# Cecal bile acids in lean male Wistar rats with and without antibiotics

Lean male Wistar rats on standard chow received an antibiotic cocktail of ampicillin, vancomycin, neomycin and metronidazole in their drinking water, and their cecal bile acids were compared with those of untreated lean rats. Bacteria in the gut convert the primary bile acids made by the liver into secondary forms such as deoxycholic, lithocholic and hyodeoxycholic acid. Depleting them is therefore expected to change the bile acid pool.

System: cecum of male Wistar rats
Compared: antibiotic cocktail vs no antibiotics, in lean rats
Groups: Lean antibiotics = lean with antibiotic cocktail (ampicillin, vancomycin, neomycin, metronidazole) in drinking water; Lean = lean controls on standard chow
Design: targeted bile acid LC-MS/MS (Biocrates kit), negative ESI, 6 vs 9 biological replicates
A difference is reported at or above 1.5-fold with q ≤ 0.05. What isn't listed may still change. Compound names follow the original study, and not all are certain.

Of 19 compounds compared, none was higher and 5 lower in “Lean antibiotics” than in “Lean”.

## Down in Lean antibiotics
molecule,fold,replicates_agreeing
Hyodeoxycholic acid,26×,6/6
Lithocholic acid,13×,5/5
omega-Muricholic acid,9.9×,6/6
Glycochenodeoxycholic acid,5.1×,6/6

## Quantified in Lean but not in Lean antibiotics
name,replicates_detected
Ursodeoxycholic acid,9/9

Bile acids produced by bacterial modification fall with antibiotics: hyodeoxycholic, lithocholic and omega-muricholic acids, and ursodeoxycholic acid, which was not detected in treated rats. Antibiotic-treated obese and bypass rats show a similar pattern.